## Sus scrofa CHMP2B (Charged multivesicular body protein 2B)

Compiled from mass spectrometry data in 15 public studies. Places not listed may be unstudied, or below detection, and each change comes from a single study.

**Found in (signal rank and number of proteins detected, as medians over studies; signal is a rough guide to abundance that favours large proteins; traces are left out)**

  granulosa cells  #1200 of 4300 (1 study)
  lung  #1700 of 4600 (1 study)
  anterior pituitary cells  #2000 of 6400 (1 study)
  skeletal muscle  #2100 of 3000 (1 study)
  left ventricle  #2600 of 5000 (1 study)
  left atrium  #2700 of 5200 (1 study)
  right ventricle  #2900 of 5000 (1 study)
  right atrium  #3000 of 5200 (1 study)
  pancreatic ductal organoids  #3800 of 8300 (1 study)
  liver  #3400 of 5600 (1 study)
  pancreas  #3700 of 6500 (2 studies, 3500 to 3800)
  pituitary gland  #3800 of 6400 (1 study)
  longissimus dorsi muscle  #3500 of 5100 (1 study)

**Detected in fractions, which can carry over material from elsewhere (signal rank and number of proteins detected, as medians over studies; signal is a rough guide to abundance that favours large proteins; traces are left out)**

  seminal plasma, extracellular vesicles  #320 of 1700 (3 studies, 190 to 400)

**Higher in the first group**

  longissimus dorsi muscle of large-body Lijiang pigs; 6 months vs 0 months old, large-body Lijiang pigs: 2.3x (n=3)
  longissimus dorsi muscle of small-body Lijiang pigs; 6 months vs 0 months old, small-body Lijiang pigs: 1.7x (n=3)

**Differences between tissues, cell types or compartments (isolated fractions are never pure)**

  gastrointestinal mucus of adult pig; jejunum vs proximal colon: 1.5x higher (n=3)